**Homo sapiens FGF8 (Fibroblast growth factor 8)**

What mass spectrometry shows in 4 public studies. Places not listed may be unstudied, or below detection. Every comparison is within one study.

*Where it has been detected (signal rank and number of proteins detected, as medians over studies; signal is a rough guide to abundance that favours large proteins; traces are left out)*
testis | no. 610 of 2000 (1 study)
chorionic villi | no. 710 of 1500 (1 study)
iPSC-derived midbrain progenitor cells | no. 1800 of 6700 (1 study)
iPSC-derived cardiomyocytes | no. 6900 of 11000 (1 study)

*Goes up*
formalin-fixed paraffin-embedded testis biopsies from men with azoospermia | Sertoli cell only syndrome vs obstructive azoospermia with normal spermatogenesis | 2.1-fold (n=9)